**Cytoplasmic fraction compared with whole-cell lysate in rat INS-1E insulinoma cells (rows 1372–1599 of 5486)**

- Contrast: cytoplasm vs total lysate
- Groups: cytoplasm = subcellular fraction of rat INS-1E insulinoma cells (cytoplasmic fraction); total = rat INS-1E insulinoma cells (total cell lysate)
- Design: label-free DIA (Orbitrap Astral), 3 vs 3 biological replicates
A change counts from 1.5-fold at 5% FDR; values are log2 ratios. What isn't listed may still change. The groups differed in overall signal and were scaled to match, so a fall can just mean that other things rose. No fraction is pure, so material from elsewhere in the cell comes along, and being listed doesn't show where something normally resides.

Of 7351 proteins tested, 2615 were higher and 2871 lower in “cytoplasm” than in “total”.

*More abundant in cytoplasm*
Fgd1 (FYVE, RhoGEF and PH domain-containing protein 1) [A0A8I5ZMG2]: +1.3, 3/3 agree; Pfdn1 (Prefoldin subunit 1) [A0A8I6A4I0]: +1.3, 3/3 agree; Dctn1 (Dynactin subunit 1) [A0A0G2K428]: +1.3, 3/3 agree; Nudt14 (Uridine diphosphate glucose pyrophosphatase NUDT14) [D4A1D4]: +1.3, 3/3 agree; Blvrb (Flavin reductase (NADPH)) [A0A8I5ZUN1]: +1.3, 3/3 agree; Wdr1 (WD repeat-containing protein 1) [Q5RKI0]: +1.3, 3/3 agree; Ttc38 (Tetratricopeptide repeat protein 38) [D4ACL2]: +1.3, 3/3 agree; Pik3r1 (Phosphatidylinositol 3-kinase regulatory subunit alpha) [Q63787]: +1.3, 3/3 agree; Ubxn2a (UBX domain-containing protein 2A) [D3ZID8]: +1.3, 3/3 agree; Exoc2 (Exocyst complex component 2) [A0A0G2K416]: +1.3, 3/3 agree; Bles03 (UPF0696 protein C11orf68 homolog) [Q566Q8]: +1.3, 3/3 agree; Rtca (RNA 3'-terminal phosphate cyclase) [F6PU86]: +1.3, 3/3 agree; Snx15 (Sorting nexin-15) [Q4V896]: +1.3, 3/3 agree; Fnip1 (Folliculin interacting protein 1) [A0A8I6A2V5]: +1.3, 3/3 agree; Nrdc (Nardilysin) [P47245]: +1.3, 3/3 agree; Gsta6 (Glutathione S-transferase A6) [Q6AXY0]: +1.3, 3/3 agree; Rrm1 (Ribonucleoside-diphosphate reductase) [Q5U2Q5]: +1.3, 3/3 agree; Fkbpl (FK506-binding protein-like) [Q6MG81]: +1.3, 3/3 agree; Vps4b (vesicle-fusing ATPase) [A0ABK0L781]: +1.3, 3/3 agree; Tbc1d14 (TBC1 domain family member 14) [Q5CD77]: +1.3, 3/3 agree.
Iqcb1 (IQ calmodulin-binding motif-containing protein 1) [A0A8I5ZLP5]: +1.3, 3/3 agree; Cfap410 (Cilia- and flagella-associated protein 410) [Q5RKG5]: +1.3, 3/3 agree; Hprt1 (Hypoxanthine-guanine phosphoribosyltransferase) [P27605]: +1.3, 3/3 agree; Ptma (Prothymosin alpha) [P06302]: +1.3, 3/3 agree; Tbce (Tubulin-specific chaperone E) [Q5FVQ9]: +1.3, 3/3 agree; Thumpd1 (THUMP domain-containing protein 1) [Q5M943]: +1.3, 3/3 agree; Urgcp (Upregulator of cell proliferation) [A0ABK0LFL2]: +1.3, 3/3 agree; Fsd1 (Fibronectin type III and SPRY domain-containing protein 1) [B1H2A2]: +1.3, 3/3 agree; Aldoc (Fructose-bisphosphate aldolase C) [P09117]: +1.3, 3/3 agree; Skap2 (Src kinase-associated phosphoprotein 2) [Q920G0]: +1.3, 3/3 agree; Sbds (Ribosome maturation protein SBDS) [Q5RK30]: +1.3, 3/3 agree; Rilpl2 (RILP-like protein 2) [Q6AYA0]: +1.3, 3/3 agree; Aip (AH receptor-interacting protein) [Q5FWY5]: +1.3, 3/3 agree; Cobll1 (Cordon-bleu WH2 repeat protein-like 1) [A0ABK0LX00]: +1.3, 3/3 agree; Cdk1 (Cyclin-dependent kinase 1) [P39951]: +1.3, 3/3 agree; Atg4b (Cysteine protease ATG4B) [A0A0G2QC33]: +1.3, 3/3 agree; Q5M845 (UPF0462 protein C4orf33 homolog): +1.3, 3/3 agree; Nudt3 (Diphosphoinositol polyphosphate phosphohydrolase 1) [Q566C7]: +1.3, 3/3 agree; Gars1 (Glycine--tRNA ligase) [Q5I0G4]: +1.3, 3/3 agree; Dgkq (Diacylglycerol kinase theta) [D3ZEY4]: +1.3, 3/3 agree.
Ttc9c (Tetratricopeptide repeat protein 9C) [Q6P5P3]: +1.3, 3/3 agree; Ovca2 (Esterase OVCA2) [A0ABK0LFP2]: +1.3, 3/3 agree; Eef1a1 (Elongation factor 1-alpha 1) [P62630]: +1.3, 3/3 agree; Dph7 (Diphthine methyltransferase) [D4A1S8]: +1.3, 3/3 agree; Rlc-a (Myosin regulatory light chain RLC-A) [P13832]: +1.3, 3/3 agree; Map3k15 (mitogen-activated protein kinase kinase kinase) [F1LUY7]: +1.3, 3/3 agree; Stk10 (non-specific serine/threonine protein kinase) [A0A0G2K7Z9]: +1.3, 3/3 agree; Ube2n (Ubiquitin-conjugating enzyme E2 N) [Q9EQX9]: +1.3, 3/3 agree; Galk1 (Galactokinase) [A0A8I6ARU6]: +1.3, 3/3 agree; Ube2h (Ubiquitin-conjugating enzyme E2 H) [M0R4P9]: +1.3, 3/3 agree; Casp6 (Caspase-6) [O35397]: +1.3, 3/3 agree; Chac2 (Putative glutathione-specific gamma-glutamylcyclotransferase 2) [Q641Z5]: +1.3, 3/3 agree; Tpi1 (Triosephosphate isomerase) [A0A8L2QAQ2]: +1.3, 3/3 agree; Tacc2 (Transforming, acidic coiled-coil containing protein 2) [A0A8I6AK68]: +1.3, 3/3 agree; Xylb (Xylulose kinase) [Q3MIF4]: +1.3, 3/3 agree; Pfdn2 (Prefoldin subunit 2) [B0BN18]: +1.3, 3/3 agree; Tubb2a (Tubulin beta-2A chain) [P85108]: +1.3, 3/3 agree; Pgls (6-phosphogluconolactonase) [P85971]: +1.3, 3/3 agree; Qdpr (Dihydropteridine reductase) [P11348]: +1.3, 3/3 agree; Araf (Serine/threonine-protein kinase A-Raf) [P14056]: +1.3, 3/3 agree.
Ptpa (Serine/threonine-protein phosphatase 2A activator) [A0ABK0LHB2]: +1.3, 3/3 agree; Gphn (Gephyrin) [Q03555]: +1.3, 3/3 agree; Fbxo9 (F-box only protein) [A0A8L2UIB1]: +1.3, 3/3 agree; Lta4h (Leukotriene A-4 hydrolase) [P30349]: +1.3, 3/3 agree; Sgtb (Small glutamine-rich tetratricopeptide repeat-containing protein beta) [Q80W98]: +1.3, 3/3 agree; Xpot (Exportin-T) [A0A8I5ZT11]: +1.3, 3/3 agree; Hif1an (Hypoxia inducible factor 1 subunit alpha inhibitor) [B0BNG5]: +1.3, 3/3 agree; Ddah2 (Putative hydrolase DDAH2) [Q6MG60]: +1.3, 3/3 agree; Zng1a (Zn regulated GTPase metalloprotein activator 1A) [A0A8I6AN13]: +1.3, 3/3 agree; Dctn4 (Dynactin subunit 4) [Q9QUR2]: +1.3, 3/3 agree; Ppat (Amidophosphoribosyltransferase) [A0A8I6A2E8]: +1.3, 3/3 agree; Eef1e1 (Eukaryotic translation elongation factor 1 epsilon 1) [A0ABK0LXJ9]: +1.3, 3/3 agree; Kif3a (Kinesin-like protein) [A0A8I6AP89]: +1.3, 3/3 agree; Pde1b (Dual specificity calcium/calmodulin-dependent 3',5'-cyclic nucleotide phosphodiesterase 1B) [Q01066]: +1.3, 3/3 agree; Rpusd1 (RNA pseudouridine synthase domain containing 1) [A6HD41]: +1.3, 3/3 agree; Dcun1d1 (DCN1-like protein) [A0A8I5Y621]: +1.3, 3/3 agree; Syk (Tyrosine-protein kinase SYK) [Q64725]: +1.3, 3/3 agree; Mettl2 (tRNA N(3)-cytidine methyltransferase) [D3ZQ63]: +1.3, 3/3 agree; Mocs3 (Adenylyltransferase and sulfurtransferase MOCS3) [A0ABK0L1R3]: +1.3, 3/3 agree; Brsk2 (BR serine/threonine kinase 2) [A0A8I5ZQ20]: +1.3, 3/3 agree.
Inpp1 (Inositol polyphosphate 1-phosphatase) [A6INV6]: +1.3, 3/3 agree; Slain2 (SLAIN motif family, member 2) [G3V6A2]: +1.3, 3/3 agree; Rps6ka1 (Ribosomal protein S6 kinase) [A0A0G2JZ20]: +1.3, 3/3 agree; Gapvd1 (GTPase activating protein and VPS9 domains 1) [D4A022]: +1.3, 3/3 agree; Glul (Glutamine synthetase) [P09606]: +1.3, 3/3 agree; Cbfb (Core-binding factor subunit beta) [Q66HA7]: +1.3, 3/3 agree; Ggct (gamma-glutamylcyclotransferase) [D3ZPV8]: +1.3, 3/3 agree; Hpcal4 (Hippocalcin-like protein 4) [P35332]: +1.3, 3/3 agree; Cul3 (Cullin-3) [B5DF89]: +1.3, 3/3 agree; Fadd (FAS-associated death domain protein) [Q8R2E7]: +1.3, 3/3 agree; Mthfd1 (C-1-tetrahydrofolate synthase, cytoplasmic) [P27653]: +1.3, 3/3 agree; GLTP (Glycolipid transfer protein) [B0BNM9]: +1.3, 3/3 agree; Kif21a (Kinesin family member 21A) [A0A8I6AMC6]: +1.3, 3/3 agree; Ggps1 (Geranylgeranyl pyrophosphate synthase) [Q6F596]: +1.3, 3/3 agree; Aldh1a1 (Aldehyde dehydrogenase 1A1) [P51647]: +1.3, 3/3 agree; Cndp2 (Cytosolic non-specific dipeptidase) [Q6Q0N1]: +1.3, 3/3 agree; Eef1akmt2 (EEF1A lysine methyltransferase 2) [D4A7N2]: +1.3, 3/3 agree; Stk24 (Serine/threonine-protein kinase 24) [B0LT89]: +1.3, 3/3 agree; Pnpo (Pyridoxine-5'-phosphate oxidase) [O88794]: +1.3, 3/3 agree; Eef1a1l1 (Eukaryotic translation elongation factor 1 alpha 1 like 1) [A0ABK0LZI8]: +1.3, 3/3 agree.
Unc45a (Protein unc-45 homolog A) [Q32PZ3]: +1.3, 3/3 agree; Tuba1c (Tubulin alpha chain) [A0A0H2UHM7]: +1.3, 3/3 agree; Map2k1 (Dual specificity mitogen-activated protein kinase kinase 1) [Q01986]: +1.3, 3/3 agree; Lgalsl (Galectin) [B4F7A3]: +1.3, 3/3 agree; Gstm7 (Glutathione S-transferase Mu 7) [P08009]: +1.3, 3/3 agree; Cfdp1 (Craniofacial development protein 1) [Q75UQ2]: +1.3, 3/3 agree; Pfdn6 (Prefoldin subunit 6) [Q6MGC4]: +1.3, 3/3 agree; Rapgef2 (Rap guanine nucleotide exchange factor 2) [A0ABK0LJJ5]: +1.3, 3/3 agree; Eno3 (Beta-enolase) [P15429]: +1.3, 3/3 agree; Eipr1 (EARP and GARP complex-interacting protein 1) [Q5PPK9]: +1.3, 3/3 agree; Mettl25 (Methyltransferase like 25) [A0A8I6GC39]: +1.3, 3/3 agree; Pfkfb4 (6-phosphofructo-2-kinase/fructose-2,6-bisphosphatase 4) [P25114]: +1.3, 3/3 agree; Gstm1 (Glutathione S-transferase Mu 1) [P04905]: +1.3, 3/3 agree; Usp47 (Ubiquitin carboxyl-terminal hydrolase 47) [F1MAA1]: +1.3, 3/3 agree.

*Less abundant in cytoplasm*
Luc7l3 (Luc7-like protein) [A0A8I6AUY1]: -3.6, 3/3 agree; Cd99l2 (CD99 antigen-like protein 2) [Q8R1R5]: -3.6, 3/3 agree; Ylpm1 (YLP motif-containing protein 1) [A0A0G2JYQ3]: -3.6, 2/2 agree; Smpd1 (Sphingomyelin phosphodiesterase) [F7ETC0]: -3.6, 3/3 agree; Pofut2 (GDP-fucose protein O-fucosyltransferase 2) [D3ZUN5]: -3.6, 3/3 agree; Plec (Plectin) [A0ABK0KYZ1]: -3.6, 3/3 agree; Nat10 (RNA cytidine acetyltransferase) [D4AEB4]: -3.6, 2/2 agree; Cd63 (CD63 antigen) [P28648]: -3.6, 3/3 agree; Prcp (Lysosomal Pro-X carboxypeptidase) [D4AA31]: -3.6, 3/3 agree; Rbm27 (RNA binding motif protein 27) [A0ABK0L4J7]: -3.6, 3/3 agree; Tra2a (Transformer 2 alpha) [A0A8I5ZXL0]: -3.6, 3/3 agree; Amacr (Alpha-methylacyl-CoA racemase) [P70473]: -3.6, 2/2 agree; Ube2j1 (Ubiquitin-conjugating enzyme E2, J1) [A0A096MKH4]: -3.6, 2/2 agree; Smarcb1 (SWI/SNF-related matrix-associated actin-dependent regulator of chromatin subfamily B member 1) [A0A8J8YH81]: -3.6, 3/3 agree; Npm1 (Nucleophosmin) [P13084]: -3.6, 3/3 agree; Bmi1 (Polycomb complex protein BMI-1) [A0ABZ3NNP3]: -3.6, 2/2 agree; Arsb (Arylsulfatase B) [P50430]: -3.6, 3/3 agree; Mta2 (Metastasis associated 1 family, member 2) [F7F888]: -3.6, 3/3 agree; Muc13 (Mucin-13) [P97881]: -3.6, 3/3 agree.
Cstf3 (Cleavage stimulation factor subunit 3) [F1M4W7]: -3.6, 3/3 agree; Rad21 (RAD21 cohesin complex component) [F7EK71]: -3.6, 3/3 agree; Plrg1 (Pleiotropic regulator 1) [Q9WUC8]: -3.6, 3/3 agree; Sez6l2 (Seizure 6-like protein 2) [D4A6P1]: -3.5, 3/3 agree; Mecp2 (Methyl-CpG-binding protein 2) [Q00566]: -3.5, 3/3 agree; Pdp1 ([Pyruvate dehydrogenase [acetyl-transferring]]-phosphatase 1, mitochondrial) [O88483]: -3.5, 2/2 agree; Wdr83 (WD repeat domain-containing protein 83) [Q5BLX8]: -3.5, 2/2 agree; Rab3c (Ras-related protein Rab-3C) [P62824]: -3.5, 3/3 agree; Ints1 (Integrator complex subunit 1) [F1M8D7]: -3.5, 3/3 agree; Ubl3 (Ubiquitin-like protein 3) [Q5BJT2]: -3.5, 3/3 agree; Tardbp (TAR DNA-binding protein 43) [A0A8I6GLU8]: -3.5, 3/3 agree; Ece1 (Endothelin-converting enzyme 1) [P42893]: -3.5, 3/3 agree; Dpp7 (Dipeptidyl peptidase 2) [Q9EPB1]: -3.5, 3/3 agree; Sorcs2 (Sortilin-related VPS10 domain containing receptor 2) [D3ZW09]: -3.5, 3/3 agree; Tmem115 (Transmembrane protein 115) [D3ZE59]: -3.5, 2/2 agree; Tgfbi (Transforming growth factor-beta-induced protein ig-h3) [D4A8G5]: -3.5, 3/3 agree; Pld3 (5'-3' exonuclease PLD3) [Q5FVH2]: -3.5, 3/3 agree; Thoc1 (THO complex subunit 1) [A0ABK0LKI9]: -3.5, 3/3 agree; Pdlim7 (PDZ and LIM domain protein 7) [Q9Z1Z9]: -3.5, 3/3 agree.
Elapor1 (Endosome-lysosome associated apoptosis and autophagy regulator 1) [F1MAB2]: -3.5, 3/3 agree; Pcsk1 (Neuroendocrine convertase 1) [P28840]: -3.5, 3/3 agree; Idua (Alpha-L-iduronidase) [D3ZE16]: -3.5, 3/3 agree; Entpd3 (Nucleoside triphosphate diphosphohydrolase 3) [A6I415]: -3.5, 3/3 agree; Arl8b (ADP-ribosylation factor-like protein 8B) [Q66HA6]: -3.5, 3/3 agree; Tmem132a (Transmembrane protein 132A) [G3V963]: -3.5, 3/3 agree; Med17 (Mediator of RNA polymerase II transcription subunit 17) [D4ABU0]: -3.5, 3/3 agree; Nsa2 (Ribosome biogenesis protein NSA2 homolog) [A6I520]: -3.5, 3/3 agree; Acsl6 (Long-chain-fatty-acid--CoA ligase 6) [P33124]: -3.5, 3/3 agree; Nolc1 (Nucleolar and coiled-body phosphoprotein 1) [P41777]: -3.5, 3/3 agree; Nhlrc3 (NHL repeat containing 3) [D4A2F6]: -3.5, 2/2 agree; Ctsd (Cathepsin D) [P24268]: -3.5, 3/3 agree; Efnb1 (Ephrin-B1) [Q6P7B6]: -3.5, 3/3 agree; Lsr (Lipolysis-stimulated lipoprotein receptor) [Q9WU74]: -3.5, 3/3 agree; Gar1 (H/ACA ribonucleoprotein complex subunit 1) [Q6AYA1]: -3.5, 3/3 agree; Phc2 (Polyhomeotic homolog 2) [A0ABK0LRM1]: -3.5, 3/3 agree; Rsl1d1 (Ribosomal L1 domain-containing protein 1) [A0A0G2JY68]: -3.5, 3/3 agree; Ctr9 (RNA polymerase-associated protein CTR9 homolog) [G3V897]: -3.5, 3/3 agree; Prp4k (Serine/threonine-protein kinase PRP4 homolog) [Q5RKH1]: -3.5, 2/2 agree.
Cbx8 (Chromobox 8) [A6HL67]: -3.5, 3/3 agree; Vti1b (Vesicle transport through interaction with t-SNAREs homolog 1B) [P58200]: -3.5, 3/3 agree; Selenom (Selenoprotein M) [A0A0G2JZZ4]: -3.5, 3/3 agree; Xylt1 (Xylosyltransferase 1) [A0A0G2K6K1]: -3.5, 2/2 agree; Ankh (ANKH inorganic pyrophosphate transport regulator) [A0A8I6AEF5]: -3.5, 3/3 agree; Sumo1 (Small ubiquitin-related modifier 1) [Q5I0H3]: -3.5, 3/3 agree; Fip1l1 (Pre-mRNA 3'-end-processing factor FIP1) [A0A0G2K376]: -3.5, 3/3 agree; Dido1 (Death-inducer obliterator 1) [A0A8I5ZXE0]: -3.5, 3/3 agree; Abca1 (P-type phospholipid transporter) [A0A8I5ZLK5]: -3.5, 2/2 agree; P16391 (RT1 class I histocompatibility antigen, AA alpha chain): -3.5, 2/2 agree; Ubxn4 (UBX domain-containing protein 4) [Q5HZY0]: -3.5, 3/3 agree; Cnpy2 (Canopy FGF signaling regulator 2) [A0JN30]: -3.5, 3/3 agree; Rbm39 (RNA binding motif protein 39) [A0A8J8XIU8]: -3.5, 3/3 agree; Gucy2c (Guanylyl cyclase C) [P23897]: -3.5, 2/2 agree; Srsf2 (Serine/arginine-rich splicing factor 2) [Q6PDU1]: -3.5, 3/3 agree; Abhd17b (Alpha/beta hydrolase domain-containing protein 17B) [Q6AY17]: -3.5, 3/3 agree; Slmap (Sarcolemma associated protein) [D3ZKE6]: -3.4, 3/3 agree; Slc16a1 (Monocarboxylate transporter 1) [P53987]: -3.4, 2/2 agree; Gna13 (Guanine nucleotide-binding protein subunit alpha-13) [Q6Q7Y5]: -3.4, 3/3 agree.
Txndc12 (Thioredoxin domain-containing protein 12) [Q498E0]: -3.4, 3/3 agree; Nudt21 (Cleavage and polyadenylation specificity factor subunit 5) [Q4KM65]: -3.4, 3/3 agree; Slc9a7 (Sodium/hydrogen exchanger) [A0ABK0LXD6]: -3.4, 3/3 agree; Ids (Iduronate 2-sulfatase) [F1LLW8]: -3.4, 2/2 agree; Dcakd (Dephospho-CoA kinase domain-containing protein) [Q6AY55]: -3.4, 3/3 agree; St14 (Suppressor of tumorigenicity 14 protein homolog) [Q9JJI7]: -3.4, 3/3 agree; Paf1 (RNA polymerase II-associated factor 1 homolog) [Q4V886]: -3.4, 3/3 agree; Champ1 (Chromosome alignment-maintaining phosphoprotein 1) [A6IWF8]: -3.4, 3/3 agree; Ptprf (Receptor-type tyrosine-protein phosphatase F) [A0ABK0LCL5]: -3.4, 3/3 agree; Cdc73 (Parafibromin) [F2Z3T0]: -3.4, 3/3 agree; Nup50 (Nuclear pore complex protein Nup50) [O08587]: -3.4, 3/3 agree; Scpep1 (Retinoid-inducible serine carboxypeptidase) [Q920A6]: -3.4, 3/3 agree; Glipr2 (Golgi-associated plant pathogenesis-related protein 1) [A0A8I5ZJ62]: -3.4, 3/3 agree; Sco1 (Synthesis of cytochrome C oxidase 1) [A0ABK0LFJ4]: -3.4, 2/2 agree; Pds5a (Sister chromatid cohesion protein PDS5 homolog A) [A4L9P7]: -3.4, 3/3 agree; Brd7 (Bromodomain containing 7) [A0A0G2JTM7]: -3.4, 3/3 agree; Irgm (Immunity-related GTPase family M protein) [Q6AYC2]: -3.4, 3/3 agree; Thnsl1 (Threonine synthase-like 1) [E9PTK4]: -3.4, 2/2 agree; Cnp (2',3'-cyclic-nucleotide 3'-phosphodiesterase) [P13233]: -3.4, 3/3 agree.
Ocln (Occludin) [Q6P6T5]: -3.4, 2/2 agree; Nectin3 (Nectin cell adhesion molecule 3) [D4A5C0]: -3.4, 3/3 agree; Sf3b1 (Splicing factor 3B subunit 1) [G3V7T6]: -3.4, 3/3 agree; Tmem106b (Transmembrane protein 106B) [Q6AYA5]: -3.4, 3/3 agree; Ints5 (Integrator complex subunit 5) [D3ZTW1]: -3.4, 3/3 agree; Snrnp40 (U5 small nuclear ribonucleoprotein 40 kDa protein) [D4A944]: -3.4, 3/3 agree; Ddx24 (ATP-dependent RNA helicase) [A0A8I6AFW4]: -3.4, 3/3 agree; Man2b2 (Alpha-mannosidase) [A0A0G2K8F6]: -3.4, 2/2 agree; Ggh (Gamma-glutamyl hydrolase) [Q62867]: -3.4, 3/3 agree; F11r (Junctional adhesion molecule A) [Q9JHY1]: -3.4, 3/3 agree; Fam20c (FAM20C) [B1WBN7]: -3.4, 3/3 agree; Tpp1 (Tripeptidyl-peptidase 1) [Q9EQV6]: -3.4, 3/3 agree; Cnnm4 (Metal transporter CNNM4) [P0C588]: -3.4, 2/2 agree; Cherp (Calcium homeostasis endoplasmic reticulum protein) [A0A8I6A953]: -3.4, 3/3 agree; Pcsk2 (Neuroendocrine convertase 2) [P28841]: -3.4, 3/3 agree; Pomgnt1 (Protein O-linked-mannose beta-1,2-N-acetylglucosaminyltransferase 1) [Q5XIN7]: -3.4, 2/2 agree; Slc4a2 (Anion exchange protein) [A0A8I5Y5U0]: -3.4, 2/2 agree; Cd82 (CD82 antigen) [O70352]: -3.4, 3/3 agree; Tmem63b (Transmembrane protein 63B) [A0ABK0LLA6]: -3.4, 3/3 agree.